## Proteome of UVB-irradiated human limbal epithelial cells in culture [1-256 of 4101]

Human limbal epithelial cells, the population that includes the stem cells renewing the corneal surface, were grown in culture, exposed to ultraviolet B light and then given vehicle only. UVB damages DNA mainly by forming cyclobutane pyrimidine dimers. These cells are the untreated comparison for cells given T4 endonuclease V, a bacteriophage enzyme that cuts DNA at such dimers to start their repair.

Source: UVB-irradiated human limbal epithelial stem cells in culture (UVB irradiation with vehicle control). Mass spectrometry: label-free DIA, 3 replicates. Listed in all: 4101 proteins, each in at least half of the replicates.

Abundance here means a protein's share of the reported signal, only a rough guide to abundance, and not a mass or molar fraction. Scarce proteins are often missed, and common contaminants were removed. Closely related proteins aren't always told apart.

| rank | gene name | protein | abundance (ppm) |
| --- | --- | --- | --- |
| 1 | H4C1 | Histone H4 | 28000 |
| 2 | KRT19 | Keratin, type I cytoskeletal 19 | 18000 |
| 3 | ANXA2 | Annexin A2 | 17000 |
| 4 | PKM | Pyruvate kinase PKM | 16000 |
| 5 | MYH9 | Myosin-9 | 12000 |
| 6 | LDHA | L-lactate dehydrogenase A chain | 7500 |
| 7 | ENO1 | Alpha-enolase | 7300 |
| 8 | GAPDH | Glyceraldehyde-3-phosphate dehydrogenase | 7200 |
| 9 | LGALS7 | Galectin-7 | 6700 |
| 10 | ALDOA | Fructose-bisphosphate aldolase A | 5900 |
| 11 | CFL1 | Cofilin-1 | 5800 |
| 12 | VIM | Vimentin | 5300 |
| 13 | FTH1 | Ferritin heavy chain | 5300 |
| 14 | EEF2 | Elongation factor 2 | 5300 |
| 15 | ANXA1 | Annexin A1 | 5200 |
| 16 | FSCN1 | Fascin | 5100 |
| 17 | HSP90B1 | Endoplasmin | 5100 |
| 18 | MSN | Moesin | 4800 |
| 19 | ACTN1 | Alpha-actinin-1 | 4700 |
| 20 | HSP90AB1 | Heat shock protein HSP 90-beta | 4500 |
| 21 | ANXA5 | Annexin A5 | 4500 |
| 22 | CALR | Calreticulin | 4300 |
| 23 | PFN1 | Profilin-1 | 4200 |
| 24 | PGK1 | Phosphoglycerate kinase 1 | 4100 |
| 25 | NPM1 | Nucleophosmin | 4000 |
| 26 | KRT18 | Keratin, type I cytoskeletal 18 | 4000 |
| 27 | YWHAE | 14-3-3 protein epsilon | 3900 |
| 28 | YWHAZ | 14-3-3 protein zeta/delta | 3800 |
| 29 | RPL6 | Large ribosomal subunit protein eL6 | 3800 |
| 30 | LDHB | L-lactate dehydrogenase B chain | 3800 |
| 31 | RPS7 | Small ribosomal subunit protein eS7 | 3700 |
| 32 | RAN | GTP-binding nuclear protein Ran | 3700 |
| 33 | RPS9 | Small ribosomal subunit protein uS4 | 3600 |
| 34 | ACTN4 | Alpha-actinin-4 | 3600 |
| 35 | LMNA | Prelamin-A/C | 3600 |
| 36 | CTSB | Cathepsin B | 3400 |
| 37 | S100A2 | Protein S100-A2 | 3300 |
| 38 | ATP5F1A | ATP synthase F(1) complex subunit alpha, mitochondrial | 3300 |
| 39 | HSP90AA1 | Heat shock protein HSP 90-alpha | 3200 |
| 40 | FLNB | Filamin-B | 3200 |
| 41 | VDAC1 | Non-selective voltage-gated ion channel VDAC1 | 3100 |
| 42 | RPS11 | Small ribosomal subunit protein uS17 | 3100 |
| 43 | RPL27 | Large ribosomal subunit protein eL27 | 3000 |
| 44 | CLIC1 | Chloride intracellular channel protein 1 | 2900 |
| 45 | RPS16 | Small ribosomal subunit protein uS9 | 2900 |
| 46 | TPI1 | Triosephosphate isomerase | 2900 |
| 47 | RTN4 | Reticulon-4 | 2800 |
| 48 | RPL4 | Large ribosomal subunit protein uL4 | 2800 |
| 49 | SFN | 14-3-3 protein sigma | 2800 |
| 50 | RPL27A | Large ribosomal subunit protein uL15 | 2700 |
| 51 | RPS15A | Small ribosomal subunit protein uS8 | 2700 |
| 52 | HSPA5 | Endoplasmic reticulum chaperone BiP | 2700 |
| 53 | RPL3 | Large ribosomal subunit protein uL3 | 2700 |
| 54 | TUBB | Tubulin beta chain | 2700 |
| 55 | RPL8 | Large ribosomal subunit protein uL2 | 2600 |
| 56 | ATP5F1B | ATP synthase F(1) complex subunit beta, mitochondrial | 2600 |
| 57 | HSPA8 | Heat shock cognate 71 kDa protein | 2600 |
| 58 | GSN | Gelsolin | 2600 |
| 59 | HNRNPA2B1 | Heterogeneous nuclear ribonucleoproteins A2/B1 | 2600 |
| 60 | RPL35 | Large ribosomal subunit protein uL29 | 2600 |
| 61 | FLNA | Filamin-A | 2500 |
| 62 | LGALS1 | Galectin-1 | 2500 |
| 63 | RPL15 | Large ribosomal subunit protein eL15 | 2500 |
| 64 | RPL35A | Large ribosomal subunit protein eL33 | 2500 |
| 65 | VDAC2 | Non-selective voltage-gated ion channel VDAC2 | 2500 |
| 66 | HSPD1 | 60 kDa heat shock protein, mitochondrial | 2400 |
| 67 | RPL19 | Large ribosomal subunit protein eL19 | 2400 |
| 68 | RPS6 | Small ribosomal subunit protein eS6 | 2300 |
| 69 | NCL | Nucleolin | 2300 |
| 70 | S100A8 | Protein S100-A8 | 2300 |
| 71 | HNRNPC | Heterogeneous nuclear ribonucleoproteins C1/C2 | 2300 |
| 72 | PLEC | Plectin | 2300 |
| 73 | RPL23 | Large ribosomal subunit protein uL14 | 2300 |
| 74 | TKT | Transketolase | 2200 |
| 75 | CLTC | Clathrin heavy chain 1 | 2100 |
| 76 | P4HB | Protein disulfide-isomerase | 2000 |
| 77 | RPS2 | Small ribosomal subunit protein uS5 | 2000 |
| 78 | LAMP1 | Lysosome-associated membrane glycoprotein 1 | 2000 |
| 79 | RPL10A | Large ribosomal subunit protein uL1 | 2000 |
| 80 | MYL6 | Myosin light polypeptide 6 | 2000 |
| 81 | SERPINB5 | Serpin B5 | 2000 |
| 82 | RPS25 | Small ribosomal subunit protein eS25 | 2000 |
| 83 | GOT2 | Aspartate aminotransferase, mitochondrial | 2000 |
| 84 | RPL7A | Large ribosomal subunit protein eL8 | 1900 |
| 85 | RPL5 | Large ribosomal subunit protein uL18 | 1900 |
| 86 | RPS20 | Small ribosomal subunit protein uS10 | 1900 |
| 87 | PDIA3 | Protein disulfide-isomerase A3 | 1900 |
| 88 | VCP | Transitional endoplasmic reticulum ATPase | 1900 |
| 89 | CAP1 | Adenylyl cyclase-associated protein 1 | 1900 |
| 90 | HNRNPU | Heterogeneous nuclear ribonucleoprotein U | 1900 |
| 91 | TUFM | Elongation factor Tu, mitochondrial | 1900 |
| 92 | GSTP1 | Glutathione S-transferase P | 1900 |
| 93 | RPL31 | Large ribosomal subunit protein eL31 | 1900 |
| 94 | SLC25A3 | Solute carrier family 25 member 3 | 1900 |
| 95 | PRDX1 | Peroxiredoxin-1 | 1800 |
| 96 | MVP | Major vault protein | 1800 |
| 97 | COTL1 | Coactosin-like protein | 1800 |
| 98 | HSPB1 | Heat shock protein beta-1 | 1800 |
| 99 | RPL13 | Large ribosomal subunit protein eL13 | 1800 |
| 100 | FTL | Ferritin light chain | 1800 |
| 101 | EEF1G | Elongation factor 1-gamma | 1800 |
| 102 | EZR | Ezrin | 1700 |
| 103 | CSTB | Cystatin-B | 1700 |
| 104 | RPL10 | Large ribosomal subunit protein uL16 | 1700 |
| 105 | KRT8 | Keratin, type II cytoskeletal 8 | 1700 |
| 106 | TXN | Thioredoxin | 1700 |
| 107 | SQOR | Sulfide:quinone oxidoreductase, mitochondrial | 1700 |
| 108 | RPS3A | Small ribosomal subunit protein eS1 | 1700 |
| 109 | NME1 | Nucleoside diphosphate kinase A | 1600 |
| 110 | FASN | Fatty acid synthase | 1600 |
| 111 | WDR1 | WD repeat-containing protein 1 | 1600 |
| 112 | RPL30 | Large ribosomal subunit protein eL30 | 1600 |
| 113 | AHCY | Adenosylhomocysteinase | 1600 |
| 114 | PPIA | Peptidyl-prolyl cis-trans isomerase A | 1600 |
| 115 | TPM4 | Tropomyosin alpha-4 chain | 1600 |
| 116 | EEF1D | Elongation factor 1-delta | 1500 |
| 117 | SLC25A5 | ADP/ATP translocase 2 | 1500 |
| 118 | RPL28 | Large ribosomal subunit protein eL28 | 1500 |
| 119 | S100A9 | Protein S100-A9 | 1500 |
| 120 | RPL14 | Large ribosomal subunit protein eL14 | 1500 |
| 121 | CAPN1 | Calpain-1 catalytic subunit | 1500 |
| 122 | RPS14 | Small ribosomal subunit protein uS11 | 1500 |
| 123 | RPL18A | Large ribosomal subunit protein eL20 | 1400 |
| 124 | MDH2 | Malate dehydrogenase, mitochondrial | 1400 |
| 125 | RPL38 | Large ribosomal subunit protein eL38 | 1400 |
| 126 | H1-5 | Histone H1.5 | 1400 |
| 127 | RACK1 | Small ribosomal subunit protein RACK1 | 1400 |
| 128 | RPL22 | Large ribosomal subunit protein eL22 | 1400 |
| 129 | ANXA3 | Annexin A3 | 1400 |
| 130 | TMED9 | Transmembrane emp24 domain-containing protein 9 | 1400 |
| 131 | IQGAP1 | Ras GTPase-activating-like protein IQGAP1 | 1400 |
| 132 | PA2G4 | Proliferation-associated protein 2G4 | 1300 |
| 133 | PSMA1 | Proteasome subunit alpha type-1 | 1300 |
| 134 | HADHB | Trifunctional enzyme subunit beta, mitochondrial | 1300 |
| 135 | CAV1 | Caveolin-1 | 1300 |
| 136 | RPS3 | Small ribosomal subunit protein uS3 | 1300 |
| 137 | ARPC2 | Actin-related protein 2/3 complex subunit 2 | 1300 |
| 138 | RPL7 | Large ribosomal subunit protein uL30 | 1300 |
| 139 | EIF4A1 | Eukaryotic initiation factor 4A-I | 1200 |
| 140 | CCT8 | T-complex protein 1 subunit theta | 1200 |
| 141 | PYGB | Glycogen phosphorylase, brain form | 1200 |
| 142 | RPS23 | Small ribosomal subunit protein uS12 | 1200 |
| 143 | PHB2 | Prohibitin-2 | 1200 |
| 144 | GANAB | Neutral alpha-glucosidase AB | 1200 |
| 145 | CS | Citrate synthase, mitochondrial | 1200 |
| 146 | STOM | Stomatin | 1200 |
| 147 | CYB5R1 | NADH-cytochrome b5 reductase 1 | 1200 |
| 148 | PRDX3 | Thioredoxin-dependent peroxide reductase, mitochondrial | 1200 |
| 149 | CORO1C | Coronin-1C | 1200 |
| 150 | RPL9 | Large ribosomal subunit protein uL6 | 1200 |
| 151 | CCT7 | T-complex protein 1 subunit eta | 1200 |
| 152 | TAGLN2 | Transgelin-2 | 1200 |
| 153 | RAB7A | Ras-related protein Rab-7a | 1200 |
| 154 | RPL24 | Large ribosomal subunit protein eL24 | 1200 |
| 155 | RPS13 | Small ribosomal subunit protein uS15 | 1200 |
| 156 | PGD | 6-phosphogluconate dehydrogenase, decarboxylating | 1200 |
| 157 | RPL21 | Large ribosomal subunit protein eL21 | 1200 |
| 158 | SH3BGRL3 | SH3 domain-binding glutamic acid-rich-like protein 3 | 1200 |
| 159 | ATP5F1C | ATP synthase F(1) complex subunit gamma, mitochondrial | 1200 |
| 160 | ARHGDIA | Rho GDP-dissociation inhibitor 1 | 1100 |
| 161 | VPS35 | Vacuolar protein sorting-associated protein 35 | 1100 |
| 162 | SLC3A2 | Amino acid transporter heavy chain SLC3A2 | 1100 |
| 163 | GPNMB | Transmembrane glycoprotein NMB | 1100 |
| 164 | SRSF3 | Serine/arginine-rich splicing factor 3 | 1100 |
| 165 | ARPC4 | Actin-related protein 2/3 complex subunit 4 | 1100 |
| 166 | HK1 | Hexokinase-1 | 1100 |
| 167 | PEBP1 | Phosphatidylethanolamine-binding protein 1 | 1100 |
| 168 | PDIA4 | Protein disulfide-isomerase A4 | 1100 |
| 169 | PGAM1 | Phosphoglycerate mutase 1 | 1100 |
| 170 | EEF1B2 | Elongation factor 1-beta | 1100 |
| 171 | YWHAB | 14-3-3 protein beta/alpha | 1100 |
| 172 | RPS8 | Small ribosomal subunit protein eS8 | 1100 |
| 173 | EIF6 | Eukaryotic translation initiation factor 6 | 1100 |
| 174 | HSPE1 | 10 kDa heat shock protein, mitochondrial | 1100 |
| 175 | YWHAG | 14-3-3 protein gamma | 1100 |
| 176 | GPI | Glucose-6-phosphate isomerase | 1100 |
| 177 | RPN1 | Dolichyl-diphosphooligosaccharide--protein glycosyltransferase subunit 1 | 1100 |
| 178 | SHMT2 | Serine hydroxymethyltransferase, mitochondrial | 1100 |
| 179 | MDH1 | Malate dehydrogenase, cytoplasmic | 1000 |
| 180 | VAT1 | Synaptic vesicle membrane protein VAT-1 homolog | 1000 |
| 181 | CNDP2 | Cytosolic non-specific dipeptidase | 1000 |
| 182 | TXNDC17 | Thioredoxin domain-containing protein 17 | 1000 |
| 183 | RPL18 | Large ribosomal subunit protein eL18 | 1000 |
| 184 | GSTO1 | Glutathione S-transferase omega-1 | 1000 |
| 185 | RPS18 | Small ribosomal subunit protein uS13 | 1000 |
| 186 | CAPN2 | Calpain-2 catalytic subunit | 1000 |
| 187 | LAMP2 | Lysosome-associated membrane glycoprotein 2 | 990 |
| 188 | CCT3 | T-complex protein 1 subunit gamma | 990 |
| 189 | SNRPD1 | Small nuclear ribonucleoprotein Sm D1 | 990 |
| 190 | FABP5 | Fatty acid-binding protein 5 | 990 |
| 191 | CYB5R3 | NADH-cytochrome b5 reductase 3 | 980 |
| 192 | TUBB3 | Tubulin beta-3 chain | 970 |
| 193 | STIP1 | Stress-induced-phosphoprotein 1 | 960 |
| 194 | CCT4 | T-complex protein 1 subunit delta | 960 |
| 195 | PPIB | Peptidyl-prolyl cis-trans isomerase B | 960 |
| 196 | HNRNPK | Heterogeneous nuclear ribonucleoprotein K | 950 |
| 197 | AP2S1 | AP-2 complex subunit sigma | 950 |
| 198 | RPL34 | Large ribosomal subunit protein eL34 | 950 |
| 199 | CBR1 | Carbonyl reductase [NADPH] 1 | 940 |
| 200 | RPL23A | Large ribosomal subunit protein uL23 | 930 |
| 201 | CTSD | Cathepsin D | 930 |
| 202 | EIF2S1 | Eukaryotic translation initiation factor 2 subunit 1 | 930 |
| 203 | TACSTD2 | Tumor-associated calcium signal transducer 2 | 930 |
| 204 | ACLY | ATP-citrate synthase | 920 |
| 205 | TGM2 | Protein-glutamine gamma-glutamyltransferase 2 | 920 |
| 206 | S100A4 | Protein S100-A4 | 920 |
| 207 | PSMD2 | 26S proteasome non-ATPase regulatory subunit 2 | 920 |
| 208 | NARS1 | Asparagine--tRNA ligase, cytoplasmic | 910 |
| 209 | HADHA | Trifunctional enzyme subunit alpha, mitochondrial | 910 |
| 210 | DDOST | Dolichyl-diphosphooligosaccharide--protein glycosyltransferase 48 kDa subunit | 910 |
| 211 | OTUB1 | Ubiquitin thioesterase OTUB1 | 900 |
| 212 | PRDX5 | Peroxiredoxin-5, mitochondrial | 900 |
| 213 | RPL11 | Large ribosomal subunit protein uL5 | 900 |
| 214 | LCP1 | Plastin-2 | 900 |
| 215 | CYC1 | Cytochrome c1, heme protein, mitochondrial | 890 |
| 216 | LAMB3 | Laminin subunit beta-3 | 890 |
| 217 | PSMB5 | Proteasome subunit beta type-5 | 880 |
| 218 | UQCRC1 | Cytochrome b-c1 complex subunit 1, mitochondrial | 880 |
| 219 | PAFAH1B1 | Platelet-activating factor acetylhydrolase IB subunit beta | 870 |
| 220 | BCAP31 | B-cell receptor-associated protein 31 | 870 |
| 221 | TMED10 | Transmembrane emp24 domain-containing protein 10 | 870 |
| 222 | ATP5PB | ATP synthase peripheral stalk subunit b, mitochondrial | 870 |
| 223 | CCT6A | T-complex protein 1 subunit zeta | 870 |
| 224 | DLST | Dihydrolipoyllysine-residue succinyltransferase component of 2-oxoglutarate dehydrogenase complex, mitochondrial | 860 |
| 225 | RPL32 | Large ribosomal subunit protein eL32 | 840 |
| 226 | PRDX2 | Peroxiredoxin-2 | 840 |
| 227 | ARPC3 | Actin-related protein 2/3 complex subunit 3 | 840 |
| 228 | CKMT1A | Creatine kinase U-type, mitochondrial | 840 |
| 229 | PRDX6 | Peroxiredoxin-6 | 840 |
| 230 | PSMA4 | Proteasome subunit alpha type-4 | 830 |
| 231 | TCP1 | T-complex protein 1 subunit alpha | 830 |
| 232 | VCL | Vinculin | 830 |
| 233 | HNRNPD | Heterogeneous nuclear ribonucleoprotein D0 | 820 |
| 234 | RPS4X | Small ribosomal subunit protein eS4, X isoform | 820 |
| 235 | ATP5PO | ATP synthase peripheral stalk subunit OSCP, mitochondrial | 820 |
| 236 | TRIM29 | Tripartite motif-containing protein 29 | 820 |
| 237 | LAMC2 | Laminin subunit gamma-2 | 810 |
| 238 | CAVIN1 | Caveolae-associated protein 1 | 810 |
| 239 | SFPQ | Splicing factor, proline- and glutamine-rich | 800 |
| 240 | XRCC5 | X-ray repair cross-complementing protein 5 | 800 |
| 241 | HDLBP | Vigilin | 800 |
| 242 | CYCS | Cytochrome c | 800 |
| 243 | ACAT2 | Acetyl-CoA acetyltransferase, cytosolic | 800 |
| 244 | WARS1 | Tryptophan--tRNA ligase, cytoplasmic | 800 |
| 245 | RPL29 | Large ribosomal subunit protein eL29 | 790 |
| 246 | ADK | Adenosine kinase | 790 |
| 247 | MACROH2A1 | Core histone macro-H2A.1 | 790 |
| 248 | ADH5 | Alcohol dehydrogenase class-3 | 780 |
| 249 | PSAP | Prosaposin | 780 |
| 250 | CANX | Calnexin | 780 |
| 251 | CKAP4 | Cytoskeleton-associated protein 4 | 780 |
| 252 | TALDO1 | Transaldolase | 780 |
| 253 | IMPDH2 | Inosine-5'-monophosphate dehydrogenase 2 | 780 |
| 254 | PSMC1 | 26S proteasome regulatory subunit 4 | 770 |
| 255 | HSPA9 | Stress-70 protein, mitochondrial | 770 |
| 256 | PSMA6 | Proteasome subunit alpha type-6 | 770 |

Epithelial markers rank high, including keratins 19 and 18, galectin-7, S100-A2 and 14-3-3 sigma (stratifin), alongside annexins and glycolytic enzymes such as pyruvate kinase, enolase, GAPDH and lactate dehydrogenase A. Vimentin is also prominent, which is common in epithelial cells grown in culture.